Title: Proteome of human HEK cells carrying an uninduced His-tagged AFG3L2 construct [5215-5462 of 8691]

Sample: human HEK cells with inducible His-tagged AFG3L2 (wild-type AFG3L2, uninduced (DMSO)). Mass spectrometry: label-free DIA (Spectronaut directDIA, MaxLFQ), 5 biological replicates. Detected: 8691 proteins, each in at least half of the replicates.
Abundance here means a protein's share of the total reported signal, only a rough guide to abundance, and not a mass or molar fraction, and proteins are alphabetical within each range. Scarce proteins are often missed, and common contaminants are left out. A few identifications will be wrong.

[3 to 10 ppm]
ABCB6
ABCB8
ACSS2
ADAM15
ADAT1
ADGRV1
AFTPH
AGA
ALAD
ALG12
ALKBH3
ANO6
ANTXR1
ARHGAP27
ARHGEF6
ARMC5
ARRB1
ASAP1
ATP7A
ATP8A1
AVL9
BACC1
BBS1
BCKDHB
BCL11A
BICD1
BIN3
BLOC1S4
BPHL
BTG1
C3
CASP2
CBX4
CCDC12
CCDC127
CCDC8
CCDC92
CDK10
CEBPB
CEP104
CGNL1
CHDH
CLTA
CMC2
CMTR2
COA7
COMMD9
COQ10B
CRADD
CTIF
CYP4X1
CYTH1
DBR1
DCP2
DENND10P1/DENND10
DENND1A
DENND4B
DIS3L
DNAAF10
DNAJB2
DNAJB4
DOCK5
DOT1L
DPY19L3
DTWD2
E2F6
EFNB2
ENTPD6
EOGT
EPHA4
ERI1
EVL
EXTL3
FADS2
FAM162A
FAM177A1
FAM184B
FAM76B
FAM86B2
FARS2
FBXO22
FBXW9
FHIP1B
FOXO4
GANC
GFOD2
GGCX
GID8
GTF2H2
GTF2H3
HDAC3
HDAC4
HEATR5A
HMGN2
HOXB6
HSCB
IFT140
IL17RA
ITFG2
JAKMIP2
JOSD1
LAMC2
LIMCH1
LIN54
LMBRD2
LMF2
LMTK2
LPCAT4
LRSAM1
LYRM2
LZTR1
LZTS2
MAEA
MAP3K21
MCM8
MCU
MED17
MED26
METTL6
MEX3C
MFHAS1
MICAL1
MIS18A
MLLT3
MOB4
MORC4
MPHOSPH10
MRS2
MTFMT
MTMR3
MYOM1
NCS1
NDFIP1
NECAP2
NEK3
NEURL4
NFATC1
NFATC3
NHSL1
NKIRAS2
NQO1
OGG1
OTUD7B
P3H2
P3H3
PAG1
PAN3
PDK2
PEAK1
PEF1
PEX2
PHF20L1
PI4K2B
PIAS1
PIGU
PLCB1
PLPBP
PNMA1
POC5
POLR2M
POLR3K
PPOX
PROSER1
PRR14
PSMB4
Q6ZSR9 – Uncharacterized protein FLJ45252
RABL2A
RAD17
RAD54L2
RAPGEF1
RBM48
RFK
RHBDD1
RIMOC1
RIPOR1
RLF
RNF168
RTTN
SAC3D1
SAV1
SCAI
SCAP
SCARF2
SDK2
SELENOS
SETMAR
SGCE
SGO1
SH3BGRL2
SH3GL3
SHQ1
SIRT6
SLC12A7
SLC25A19
SLC25A46
SLC30A5
SLC6A8
SLIT2
SNAP47
SPAG1
SPG11
SQSTM1
STAMBPL1
STARD3
STAT2
STRADA
STX16
SUN2
TAF1C
TCTN3
TENT4A
TERF1
TK2
TMEM126A
TMEM161A
TMEM87A
TRAF6
TRIM2
TRIM21
TRIT1
TRMT11
TRMT6
TRUB2
TSG101
UBE2G1
UNC13B
UQCRFS1
USP20
UVRAG
VPS26C
VPS39
WDR13
WDR59
WDSUB1
WIPI2
WWP2
YOD1
ZBTB8OS
ZEB2
ZNF251
ZNF275
ZNF292
ZNF48
ZNF618
ZNF639
ZNF711
ZNF8
ZZZ3